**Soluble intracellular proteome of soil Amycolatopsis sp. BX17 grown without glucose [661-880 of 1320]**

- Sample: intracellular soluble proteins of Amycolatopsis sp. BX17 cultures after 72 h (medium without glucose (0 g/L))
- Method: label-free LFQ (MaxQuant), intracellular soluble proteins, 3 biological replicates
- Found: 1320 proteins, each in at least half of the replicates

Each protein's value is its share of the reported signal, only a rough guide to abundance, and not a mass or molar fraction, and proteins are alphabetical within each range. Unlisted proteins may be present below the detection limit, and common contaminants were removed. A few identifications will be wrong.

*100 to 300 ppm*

| Gene name | Accession | Protein |
| --- | --- | --- |
| C791_0023 | M2PZH0 | Interphotoreceptor retinoid-binding protein |
| C791_0053 | M2PZJ8 | Glutathionylspermidine synthase |
| C791_0081 | M2QUB0 | Long-chain-fatty-acid--CoA ligase |
| C791_0158 | M2PZW2 | Acetoacetyl-CoA synthetase |
| C791_0442 | M2NJ12 | Glycerol uptake facilitator protein |
| C791_0690 | M2PC85 | Oxidoreductase, short-chain dehydrogenase/reductase family |
| C791_0883 | M2QP98 | 3-oxoadipate CoA-transferase subunit B |
| C791_1020 | M2QNU3 | Chromosome (Plasmid) partitioning protein ParA |
| C791_1501 | M2NZE8 | Thioredoxin |
| C791_1670 | M2QU25 | HAD-superfamily hydrolase subfamily IA, variant 3 |
| C791_1693 | M2QPQ2 | NAD(P) transhydrogenase subunit beta |
| C791_2005 | M2NYH3 | Mini-circle protein |
| C791_2196 | M2PSK3 | YdbS-like PH domain-containing protein |
| C791_2260 | M2PRM7 | Heat shock protein HtrA |
| C791_2328 | M2QKT5 | Quinone oxidoreductase |
| C791_2342 | M2Q5S7 | Long-chain-fatty-acid--CoA ligase |
| C791_2384 | M2QNI7 | Periplasmic oligopeptide-binding protein OppA |
| C791_2465 | M2QMX9 | YCII-related domain-containing protein |
| C791_2466 | M2PRG8 | Transport permease protein |
| C791_2515 | M2PR25 | Mn-dependent transcriptional regulator MntR |
| C791_2670 | M2QMV1 | Dynein regulation protein LC7 |
| C791_2676 | M2PRF3 | ABC-type nitrate/sulfonate/bicarbonate transport systems-like protein |
| C791_2779 | M2NWL5 | Methylenetetrahydrofolate reductase |
| C791_2887 | M2QJ16 | Acetohydroxy acid synthase |
| C791_2924 | M2QLK8 | ATP-dependent DNA ligase |
| C791_3194 | M2P3S4 | RNA polymerase sigma-70 factor |
| C791_3228 | M2PZ00 | Amino acid permease |
| C791_3282 | M2QL77 | Oligopeptide transport system permease protein OppC |
| C791_3517 | M2PPC1 | Sporulation control protein |
| C791_3574 | M2Q3D6 | D-alanyl-D-alanine dipeptidase |
| C791_3923 | M2QJC3 | DGPFAETKE family protein |
| C791_3932 | M2QH12 | Dynein regulation protein LC7 |
| C791_4095 | M2QIX0 | Glycerol-3-phosphate regulon repressor, DeoR family |
| C791_4641 | M2QFP2 | Hypoxanthine phosphoribosyltransferase |
| C791_4723 | M2QFH6 | Fis family transcriptional regulator |
| C791_5388 | M2NRT8 | Serine/threonine protein kinase PrkC, regulator of stationary phase |
| C791_5607 | M2QEX4 | 3-oxoacyl-[acyl-carrier protein] reductase |
| C791_5649 | M2NQQ6 | Putative cytochrome P450 hydroxylase |
| C791_5966 | M2PXJ2 | ESX secretion-associated protein EspG |
| C791_6015 | M2NQ59 | Aspartate aminotransferase |
| C791_6016 | M2PXP1 | Putative membrane protein |
| C791_6019 | M2PIZ3 | Transcription factor zinc-finger domain-containing protein |
| C791_6031 | M2PXQ8 | SRPBCC family protein |
| C791_6032 | M2QCH3 | Putative oxidoreductase YncB |
| C791_6395 | M2NPA8 | Inner membrane protein YqiK |
| C791_6553 | M2NNX8 | Galactoside O-acetyltransferase |
| C791_6644 | M2QCH2 | 1-acyl-sn-glycerol-3-phosphate acyltransferase |
| C791_6690 | M2PHE5 | Inosine-5-monophosphate dehydrogenase |
| C791_6728 | M2QAT8 | Succinate dehydrogenase iron-sulfur protein |
| C791_6754 | M2QCF2 | Phosphoglycerate mutase |
| C791_6884 | M2QQG9 | Butyryl-CoA dehydrogenase |
| C791_6934 | M2QQN0 | Cysteine desulfurase |
| C791_6982 | M2P1P2 | Exodeoxyribonuclease III |
| C791_7000 | M2QSM0 | Coenzyme A biosynthesis bifunctional protein CoaBC |
| C791_7321 | M2Q9N8 | Sugar ABC transporter ATP-binding protein |
| C791_7545 | M2PVV9 | Flavin-dependent oxidoreductase |
| C791_7643 | M2QQD0 | Folate-dependent protein |
| C791_7644 | M2QSA7 | Aminodeoxychorismate lyase |
| C791_7676 | M2Q8U3 | Siderophore biosynthesis diaminobutyrate--2-oxoglutarate aminotransferase |
| C791_7687 | M2QAL4 | Two component transcriptional regulator, LuxR family |
| C791_7727 | M2QAF3 | Thioredoxin domain-containing protein |
| C791_7795 | M2PF62 | Oxidoreductase |
| C791_7886 | M2Q886 | Protein RtcB |
| C791_8218 | M2PE56 | Putative myosin |
| C791_8327 | M2PE11 | FtsK/SpoIIIE family protein |
| cobT | M2QD60 | Nicotinate-nucleotide--dimethylbenzimidazole phosphoribosyltransferase |
| dapA | M2PQR7 | 4-hydroxy-tetrahydrodipicolinate synthase |
| ftsY | M2NZ85 | Signal recognition particle receptor FtsY |
| hisG | M2QDC7 | ATP phosphoribosyltransferase |
| lexA | M2NNT5 | LexA repressor |
| rpoZ | M2PWL8 | DNA-directed RNA polymerase subunit omega |
| trpB | M2NYI9 | Tryptophan synthase beta chain |
| tyrS | M2PJ28 | Tyrosine--tRNA ligase |
| upp | M2PUX6 | Uracil phosphoribosyltransferase |

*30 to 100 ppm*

| Symbol | Accession | Protein name |
| --- | --- | --- |
| argD | M2QCI5 | Acetylornithine aminotransferase |
| asd | M2Q9Y8 | Aspartate-semialdehyde dehydrogenase |
| C791_0076 | M2QUA6 | Putative oxidoreductase |
| C791_0091 | M2QUC0 | Flavin-dependent oxidoreductase |
| C791_0154 | M2P4N1 | Putative carboxymethylenebutenolidase |
| C791_0220 | M2P4U7 | Cytosine deaminase |
| C791_0314 | M2NJB0 | 1-acyl-sn-glycerol-3-phosphate acyltransferase |
| C791_0365 | M2Q7Q5 | YdbS-like PH domain-containing protein |
| C791_0687 | M2PQZ1 | MoaF protein |
| C791_0692 | M2NIL2 | ESX secretion-associated protein EspG |
| C791_0717 | M2PQV6 | Phenylacetate-CoA oxygenase, PaaG subunit |
| C791_0718 | M2Q582 | Phenylacetate-CoA oxygenase, PaaH subunit |
| C791_0732 | M2Q710 | Myo-inositol 2-dehydrogenase |
| C791_0738 | M2PC32 | Endonuclease IV |
| C791_0756 | M2PC02 | Ferredoxin--NADP reductase |
| C791_0792 | M2PQP5 | Putative hydrolase |
| C791_0882 | M2Q946 | 3-oxoadipate CoA-transferase subunit A |
| C791_0951 | M2PQE7 | Histidine ammonia-lyase |
| C791_1008 | M2P035 | DNA repair protein RecN |
| C791_1093 | M2P0D0 | Cyclase |
| C791_1095 | M2QP36 | Cyclopropane-fatty-acyl-phospholipid synthase |
| C791_1152 | M2PQ86 | Iron-sulfur-binding reductase |
| C791_1180 | M2PUK1 | Glycerol-3-phosphate ABC transporter |
| C791_1512 | M2Q7V9 | Inner membrane protein translocase component YidC, long form |
| C791_1582 | M2P414 | Acetyl-coenzyme A synthetase |
| C791_1669 | M2QDC2 | PAC2 family protein |
| C791_1685 | M2NYR2 | Cation-transporting ATPase, E1-E2 family |
| C791_1729 | M2QPT9 | ElaA protein |
| C791_1742 | M2Q790 | DUF2631 domain-containing protein |
| C791_2058 | M2QPL2 | Carbon-nitrogen hydrolase |
| C791_2089 | M2QLA0 | Maltose/maltodextrin ABC transporter |
| C791_2129 | M2QLC6 | Cytokinin riboside 5-monophosphate phosphoribohydrolase |
| C791_2146 | M2PSF7 | N-succinyl-L,L-diaminopimelate aminotransferase alternative |
| C791_2147 | M2NXZ7 | Ferredoxin |
| C791_2158 | M2Q6C4 | Glycerol-3-phosphate cytidylyltransferase |
| C791_2161 | M2PSH1 | dTDP-Rha A-D-GlcNAc-diphosphoryl polyprenol, A-3-L-rhamnosyl transferase WbbL |
| C791_2168 | M2Q6D5 | dTDP-glucose 4,6-dehydratase |
| C791_2195 | M2QP19 | Hydroxymethylglutaryl-CoA lyase |
| C791_2423 | M2QL56 | Putative cytochrome P450 hydroxylase |
| C791_2433 | M2QL70 | Cell division protein DivIVA |
| C791_2467 | M2NX67 | Putative ABC transporter ATP-binding protein |
| C791_2499 | M2QME8 | Putative translation initiation inhibitor, yjgF family |
| C791_2527 | M2Q4X4 | Long-chain-fatty-acid--CoA ligase |
| C791_2545 | M2PR49 | ABC transporter permease |
| C791_2593 | M2Q527 | Beta-lactamase |
| C791_2638 | M2Q565 | DUF3027 domain-containing protein |
| C791_2649 | M2QKA8 | Putative integral membrane protein |
| C791_2688 | M2PQP9 | Putative DNA-binding protein |
| C791_2698 | M2PQR1 | DUF4097 domain-containing protein |
| C791_2732 | M2QM75 | Putative acetyltransferase |
| C791_2906 | M2NVZ0 | Ribonuclease D |
| C791_2960 | M2PQF0 | Cupin |
| C791_2963 | M2QJ89 | Alkylmercury lyase |
| C791_3058 | M2P3F6 | Putative translation initiation inhibitor, yjgF family |
| C791_3177 | M2QV04 | GCN5-related N-acetyltransferase |
| C791_3229 | M2P3V2 | Cation transporter |
| C791_3483 | M2NUZ5 | Oxidoreductase |
| C791_3487 | M2PP91 | Hydrolase TatD |
| C791_3519 | M2Q371 | Enhanced intracellular survival protein |
| C791_3581 | M2QKS4 | Long-chain-fatty-acid--CoA ligase |
| C791_3771 | M2PNV0 | Pyridoxine 5-phosphate oxidase |
| C791_3809 | M2QHS2 | N-carbamoylputrescine amidase |
| C791_4051 | M2NTL9 | Enoyl-CoA hydratase |
| C791_4085 | M2QIV4 | Branched-chain amino acid transport ATP-binding protein LivG |
| C791_4086 | M2PMU9 | Branched-chain amino acid transport ATP-binding protein LivF |
| C791_4141 | M2QJ34 | Putative N5, N10-methylenetetrahydromethanopterin reductase |
| C791_4209 | M2QBE2 | Putative helicase |
| C791_4221 | M2QTN4 | Transcriptional regulator, AsnC family |
| C791_4257 | M2PXQ5 | Periplasmic oligopeptide-binding protein OppA |
| C791_4768 | M2QFM1 | Aldehyde dehydrogenase |
| C791_4805 | M2NSW0 | Cell division protein FtsH |
| C791_4849 | M2NSJ5 | Glycolate dehydrogenase, subunit GlcD |
| C791_5120 | M2QED3 | 5-carboxymethyl-2-hydroxymuconate semialdehyde dehydrogenase |
| C791_5364 | M2PZA1 | Malyl-CoA lyase |
| C791_5379 | M2PZB1 | Cystathionine gamma-synthase |
| C791_5383 | M2NRT4 | FHA domain-containing protein |
| C791_5427 | M2PYT8 | Glutathione peroxidase |
| C791_5460 | M2PK79 | D-3-phosphoglycerate dehydrogenase |
| C791_5466 | M2NRE5 | Acetolactate synthase small subunit |
| C791_5524 | M2QFP4 | HNH nuclease domain-containing protein |
| C791_5647 | M2QF15 | GNAT family N-acetyltransferase |
| C791_5669 | M2NQR8 | Putative N-acetyl-glucosamine kinase 2, ROK family |
| C791_6149 | M2QAU6 | UDP-glucose 4-epimerase |
| C791_6189 | M2QAX6 | Hydride transferase 1 |
| C791_6438 | M2QDC9 | Threonine dehydrogenase |
| C791_6455 | M2NPE6 | Aldo-keto reductase |
| C791_6525 | M2QD81 | Putative oxidoreductase/Short-chain dehydrogenase |
| C791_6526 | M2PWK0 | Molybdopterin molybdenumtransferase |
| C791_6565 | M2QAX9 | Pyridoxamine 5'-phosphate oxidase |
| C791_6606 | M2QD03 | D-xylose transport ATP-binding protein XylG |
| C791_6652 | M2PW09 | Cyclase |
| C791_6916 | M2PWE1 | Deoxyguanosinetriphosphate triphosphohydrolase |
| C791_6946 | M2PWG8 | Quinone oxidoreductase |
| C791_6955 | M2QSH2 | Allosteric affector of glucose-6-phosphate dehydrogenase |
| C791_6986 | M2PWK3 | Riboflavin synthase |
| C791_6987 | M2P1P5 | Ribulose-phosphate 3-epimerase |
| C791_6993 | M2QAJ2 | Ribosomal RNA small subunit methyltransferase B |
| C791_7036 | M2PVK3 | 3-methylmercaptopropionyl-CoA dehydrogenase (DmdC) |
| C791_7162 | M2QBP6 | 23S rRNA (Guanosine-2-O-)-methyltransferase rlmB |
| C791_7364 | M2NM91 | Phosphoserine phosphatase |
| C791_7369 | M2NM96 | Uncharacterized protein |
| C791_7393 | M2PG13 | Lysozyme |
| C791_7537 | M2Q9Z1 | Putative RNA polymerase ECF-subfamily sigma factor |
| C791_7750 | M2PU70 | Aldehyde dehydrogenase |
| C791_7859 | M2NL39 | Dipeptide transport system permease protein DppB |
| C791_7862 | M2Q9W4 | Oligopeptide transport ATP-binding protein OppF |
| C791_7939 | M2NLD3 | Protein RtcB |
| C791_7946 | M2Q8G7 | NADPH-dependent FMN reductase family protein |
| C791_8006 | M2Q9N0 | Uncharacterized protein |
| C791_8170 | M2QS66 | Butyryl-CoA dehydrogenase |
| C791_8252 | M2PSZ2 | Long-chain-fatty-acid--CoA ligase |
| C791_8325 | M2Q794 | Putative ESX-1 secretion system component |
| C791_8364 | M2Q8T8 | Putative oxidoreductase |
| C791_8365 | M2PDR5 | Xanthine-guanine phosphoribosyltransferase |
| C791_8368 | M2Q704 | Mucin |
| C791_8391 | M2NK63 | NUDIX domain-containing protein |
| C791_8410 | M2Q6V8 | Short chain dehydrogenase |
| C791_8411 | M2Q8Q1 | S-adenosylhomocysteine deaminase |
| C791_8445 | M2NJZ1 | Exopolyphosphatase |
| C791_8470 | M2NJU3 | 3-hydroxyacyl-CoA dehydrogenase |
| C791_8585 | M2PD43 | ABC Fe(3+) transporter, substrate binding component |
| clpX | M2QHE5 | ATP-dependent Clp protease ATP-binding subunit ClpX |
| coaD | M2PLV6 | Phosphopantetheine adenylyltransferase |
| cysS | M2QA16 | Cysteine--tRNA ligase |
| def | M2QFE4 | Peptide deformylase |
| ectC | M2QBJ3 | L-ectoine synthase |
| era | M2NUT7 | GTPase Era |
| hisD | M2QM35 | Histidinol dehydrogenase |
| lepA | M2QJZ8 | Elongation factor 4 |
| lysA | M2QUL7 | Diaminopimelate decarboxylase |
| menG | M2PWT1 | Demethylmenaquinone methyltransferase |
| mfd | M2Q5U7 | Transcription-repair-coupling factor |
| murF | M2Q4R2 | UDP-N-acetylmuramoyl-tripeptide--D-alanyl-D-alanine ligase |
| nuoN | M2P1X1 | NADH-quinone oxidoreductase subunit N |
| panC | M2PQY6 | Pantothenate synthetase |
| pheS | M2QCJ3 | Phenylalanine--tRNA ligase alpha subunit |
| rbpA | M2PY56 | RNA polymerase-binding protein RbpA |
| recA | M2QCT1 | Protein RecA |
| rsfS | M2Q2L5 | Ribosomal silencing factor RsfS |
| rsmH | M2QJT3 | Ribosomal RNA small subunit methyltransferase H |
| smpB | M2PQD7 | SsrA-binding protein |
| tdh | M2QP65 | L-threonine 3-dehydrogenase |
| thiE | M2QHM8 | Thiamine-phosphate synthase |
| thiL | M2PLS3 | Thiamine-monophosphate kinase |
| trpA | M2PSZ9 | Tryptophan synthase alpha chain |
| uppP | M2PH75 | Undecaprenyl-diphosphatase |